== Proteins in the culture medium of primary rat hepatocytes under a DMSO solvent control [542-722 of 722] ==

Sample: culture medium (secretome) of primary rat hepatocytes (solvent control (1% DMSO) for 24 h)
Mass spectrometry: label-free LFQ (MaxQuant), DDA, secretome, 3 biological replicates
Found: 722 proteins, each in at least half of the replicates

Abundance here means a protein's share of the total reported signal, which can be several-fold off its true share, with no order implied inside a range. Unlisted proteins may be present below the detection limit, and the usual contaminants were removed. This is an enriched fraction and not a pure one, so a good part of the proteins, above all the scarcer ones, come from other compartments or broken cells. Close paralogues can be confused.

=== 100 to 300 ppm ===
gene_name	protein_id	annotated_in
Acot2/Acot1	O55171	mitochondrion
Acox3	Q63448	peroxisome
Actr3	Q4V7C7	cytoplasm and cytoskeleton
Aldh16a1	Q3T1L0	
Apeh	P13676	cytoplasm
Apom	P14630	secreted
Arcn1	Q66H80	cytoplasm and Golgi
Arf1/Arf3	P84079	Golgi and synapse
Arpc2	P85970	cytoplasm and cytoskeleton
Asrgl1	Q8VI04	cytoplasm
Bbox1	Q9QZU7	cytoplasm
Blmh	P70645	cytoplasm and cytoplasmic granule
Btf3	Q5U3Y8	
C4bpa	Q63514	secreted
C8a	D3ZWD6	
Cct6a	Q3MHS9	
Cct8	D4ACB8	
Cfl2	M0RC65	
Copz1	D4A8T3	
Cryz	Q6AYT0	cytoplasm
Csrp1	P47875	nucleus
Cstb	P01041	cytoplasm
Ctsa	Q6AYS3	
Ddb1	Q9ESW0	cytoplasm and nucleus
Dpp4	P14740	secreted and cell membrane
Egfr	G3V6K6	
Ehhadh	P07896	peroxisome
Eif4b	Q5RKG9	
F11	A0A0G2K4I9	
Flnb	A0A0G2JXT8	
Ganab	D3ZAN3	
Hmgcs1	P17425	cytoplasm
Hspa4	O88600	cytoplasm
Htra2	B0BNB9	
Igfals	P35859	secreted and extracellular space
Il1rap	Q63621	membrane
Klkb1	P14272	secreted
Lactb	D3ZFJ6	
Lta4h	P30349	cytoplasm
Manf	P0C5H9	secreted and endoplasmic reticulum
Naca	M0R9L0	
Ndufa4	B2RZD6	
Nme3	G3V816	
Nucb2	Q9JI85	Golgi and endoplasmic reticulum
Pafah1b2	O35264	cytoplasm
Pcsk9	P59996	cytoplasm and secreted
Psmd4	O88321	
Ptgr2	Q5BK81	cytoplasm
Rab11b/Rab11a	O35509	recycling endosome membrane and cytoplasmic vesicle
Rad23b	Q4KMA2	nucleus and cytoplasm
Rpl15	P61314	cytoplasm
Rpl17	P24049	cytoplasm
Rpl38	P63174	cytoplasm
Rpn1	P07153	endoplasmic reticulum
Rps16	P62250	cytoplasm and nucleus
Rps26	P62856	cytoplasm and cytosol
Rup2l1	M0R7P3	
Sardh	Q64380	mitochondrion
Sec13	Q5XFW8	cytoplasmic vesicle and copii-coated vesicle membrane
Sec23a	B5DFC3	
Sephs1	D3ZFY0	
Serpina3m	Q63556	secreted
Serpind1	Q64268	
Spink1l	P09656	secreted
Sptan1	P16086	cytoplasm and cytoskeleton
Tgfbi	D4A8G5	
Tpm1	P04692	cytoplasm and cytoskeleton
Tuba4a	Q5XIF6	cytoplasm and cytoskeleton
Tubb2a/Tubb2b	P85108	cytoplasm and cytoskeleton
Uchl3	Q91Y78	cytoplasm
Uso1	P41542	cytoplasm and cytosol
Xylb	Q3MIF4	
Ywhaq	P68255	cytoplasm

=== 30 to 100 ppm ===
gene	accession	annotated_in
A0A0G2K8K0	A0A0G2K8K0	
A0A0G2K8W9	A0A0G2K8W9	
A0A0G2K950	A0A0G2K950	
Aadat	Q64602	mitochondrion
Acadm	P08503	mitochondrion
Acadvl	P45953	mitochondrion
Acox2	P97562	peroxisome
Acsl1	P18163	mitochondrion and peroxisome
Adsl	D3ZW08	
Agmat	Q0D2L3	mitochondrion
Ahsa1	B0BN63	
Ak4	Q9WUS0	mitochondrion
Aldh1a7	P13601	cytoplasm
Aldh1l2	D3ZTP0	
Aldh3a2	P30839	microsome membrane and endoplasmic reticulum
Angptl4	Q6TMA8	secreted and extracellular space
Anxa6	P48037	cytoplasm and melanosome
Ap1b1	P52303	Golgi and cytoplasmic vesicle
Atic	O35567	cytoplasm and cytosol
Atp5f1c	P35435	mitochondrion
Atp5pd	P31399	mitochondrion
Atp5po	Q06647	mitochondrion
Atp6ap1	O54715	endoplasmic reticulum and cytoplasmic vesicle
Atp6ap2	Q6AXS4	endoplasmic reticulum and lysosome
Bdh1	P29147	mitochondrion
Bpnt1	Q9Z1N4	
Cct2	Q5XIM9	cytoplasm
Cct3	Q6P502	cytoplasm
Cct4	Q7TPB1	cytoplasm and melanosome
Cct5	Q68FQ0	cytoplasm and cytoskeleton
Cct7	D4AC23	
Ces1e	Q63108	endoplasmic reticulum and microsome membrane
Col18a1	F1LR02	
Cope	G3V8Q1	
Cs	Q8VHF5	mitochondrion
Cxcl10	P48973	secreted
Cyp2c11	P08683	endoplasmic reticulum and microsome membrane
Cyp2c7	P05179	endoplasmic reticulum and microsome membrane
Cyp2d10	P12939	endoplasmic reticulum and microsome membrane
Cyp2e1	P05182	endoplasmic reticulum and microsome membrane
Dag1	F1M8K0	
Decr1	Q64591	mitochondrion
Dnajc3	Q9R0T3	endoplasmic reticulum
Dpp3	O55096	cytoplasm
Echdc2	D3ZIL6	
Eif2s1	P68101	cytoplasm and stress granule
Ethe1	B0BNJ4	
Fggy	F1LSP9	
Fkbp4	Q9QVC8	cytoplasm and cytosol
G3bp1	D3ZYS7	
Gas2	G3V857	
Glyat	Q5PQT3	mitochondrion
Glyctk	Q0VGK3	cytoplasm
Gm2a	Q6IN37	
Gpld1	Q8R2H5	secreted
Grpel1	P97576	mitochondrion
Gsr	P70619	mitochondrion and cytoplasm
Gstk1	P24473	mitochondrion
Hdgf	Q8VHK7	nucleus and cytoplasm
Hmgcl	P97519	mitochondrion and peroxisome
Idh2	P56574	mitochondrion
Immt	Q3KR86	mitochondrion
Lcat	P18424	secreted
Mbl2	P08661	secreted
Msra	Q923M1	mitochondrion and cytoplasm
Mst1	F7FMS0	
Pc	P52873	mitochondrion
Pccb	P07633	mitochondrion
Phb1	P67779	mitochondrion and nucleus
Phyh	P57093	peroxisome
Pipox	Q5I0K1	
Pon3	Q68FP2	secreted and extracellular space
Prkar1a	P09456	cell membrane
Prps1/Prps2	P60892	
Psmb7	Q9JHW0	cytoplasm and nucleus
Psmb8	P28064	cytoplasm and nucleus
Psmd6	Q6PCT9	
Ranbp1	D4A2G9	
Rbks	D3ZVU4	
Rhoa	P61589	cell membrane and cytoplasm
Rpl18	P12001	cytoplasm and cytosol
Rpl18a	P62718	cytoplasm
Rpl19	P84100	cytoplasm
Rpl3	P21531	nucleus and nucleolus
Rps15a	P62246	cytoplasm and nucleus
Rps25	P62853	cytoplasm
Rps27/Rps27l	Q71TY3	cytoplasm and nucleus
Serpine1	P20961	secreted
Shmt2	Q5U3Z7	
Slc25a5	Q09073	mitochondrion and membrane
Slc27a5	Q9ES38	endoplasmic reticulum and microsome
Suclg1	P13086	mitochondrion
Sult1b1	P52847	cytoplasm
Sult2a1/Sult2a6	P15709	cytoplasm
Tgm2	Q9WVJ6	cytoplasm and cytosol
Thnsl2	Q5M7T9	
Timm10	P62074	mitochondrion
Tpp2	Q64560	cytoplasm and nucleus
Txnl1	Q920J4	cytoplasm and nucleus
Tymp	Q5FVR2	
Uba1	Q5U300	cytoplasm and mitochondrion
Ube2k	D3ZXS8	
Ugt2b17/Ugt2b37	P08542	endoplasmic reticulum
Vcl	P85972	cell membrane and cell junction
Vdac1	Q9Z2L0	mitochondrion and cell membrane
Ywhab	P35213	cytoplasm and melanosome

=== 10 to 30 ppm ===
gene	accession	annotated_in
Aldh4a1	P0C2X9	mitochondrion
Chdh	Q6UPE0	mitochondrion